# MAP2 – Methionine aminopeptidase 2, Saccharomyces cerevisiae

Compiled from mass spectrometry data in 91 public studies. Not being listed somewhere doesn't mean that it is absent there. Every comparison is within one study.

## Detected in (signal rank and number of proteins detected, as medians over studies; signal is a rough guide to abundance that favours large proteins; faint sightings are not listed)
  cultured cells [rank 910 of 3000 (82 studies, middle half 650 to 1200)]
  colonies [rank 1100 of 2500 (1 study)]
  meiotic cells [rank 1100 of 2600 (1 study)]

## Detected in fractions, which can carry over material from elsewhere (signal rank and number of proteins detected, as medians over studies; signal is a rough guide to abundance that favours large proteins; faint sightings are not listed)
  cultured cells, monosome fraction F1 [rank 160 of 1000 (1 study)]
  cultured cells, 78,000 g pellet [rank 280 of 2800 (1 study)]
  cultured cells, polysome fraction F2 (disomes) [rank 180 of 920 (1 study)]
  cultured cells, polysome fraction F3 [rank 220 of 840 (1 study)]
  cultured cells, polysome fraction F4 [rank 230 of 810 (1 study)]
  cultured cells, 24,000 g pellet [rank 620 of 3400 (1 study)]
  cultured cells, insoluble fraction [rank 670 of 3200 (2 studies, 500 to 840)]
  cultured cells, cytosol [rank 770 of 2600 (1 study)]
  cultured cells, crude membranes [rank 890 of 3500 (1 study)]
  cultured cells, nucleus [rank 900 of 3400 (1 study)]
  cultured cells, 12,000 g pellet [rank 1100 of 3600 (1 study)]

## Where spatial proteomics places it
  cytosol [yeast cells]

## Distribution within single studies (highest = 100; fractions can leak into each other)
  fractions of cultured cells: crude membranes 100, carbonate-washed membranes 97, whole 59, ER membranes, Rtn1 immunoisolation 37
  fractions of cultured cells: 100 kDa filter retentate 100, 50 kDa filter retentate 43, 30 kDa filter retentate 30
  fractions of cultured cells: 78,000 g pellet 100, 24,000 g pellet 40, cytosol 30, 12,000 g pellet 22, down to 1,000 g pellet 14

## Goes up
  nitrogen limitation (C/N 30) vs carbon limitation, in Saccharomyces cerevisiae chemostat cultures at dilution rate 0.2 per hour: 1.4× (n=2)
  nitrogen limitation (C/N 50) vs carbon limitation, in Saccharomyces cerevisiae chemostat cultures at dilution rate 0.2 per hour: 1.6× (n=2)
  0.45 mM H2O2 (15 min) vs untreated, monosome fraction, in sucrose gradient fractions of formaldehyde-crosslinked cytoplasmic extracts from Saccharomyces cerevisiae BY4741 cells: 2.3× (n=4)

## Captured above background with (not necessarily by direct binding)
  HA-PUB1 mutant N pull-down vs background control pull-down, in anti-HA pull-downs from Saccharomyces cerevisiae cell lysates: 2× (n=5)

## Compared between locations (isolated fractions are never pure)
  Elo3-isolated ER membranes vs whole cell lysate, in Saccharomyces cerevisiae cells expressing Elo3 bait grown in SCD complete medium: 2.1× lower (n=3)
  Rtn1-isolated ER membranes vs whole cell lysate, in Saccharomyces cerevisiae cells expressing Rtn1 bait grown in SCD complete medium: 1.8× lower (n=3)

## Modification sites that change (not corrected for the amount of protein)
  S35 phosphorylation (P38174): starvation vs exponential growth, in Saccharomyces cerevisiae BY4741 cells: 3.8× higher (n=2)
  S40 phosphorylation (P38174): nitrogen starvation vs exponential growth, wild type, in Saccharomyces cerevisiae wild-type cells grown in synthetic dextrose complete medium: 1.8× higher (n=6)
  T2 phosphorylation (P38174): 8 days of starvation vs exponential growth, both untreated, in Saccharomyces cerevisiae cells grown in SD medium: quantified only in exponential untreated (n=3)
  T2 phosphorylation (P38174): starvation vs exponential growth, in Saccharomyces cerevisiae BY4741 cells: 15× lower (n=2)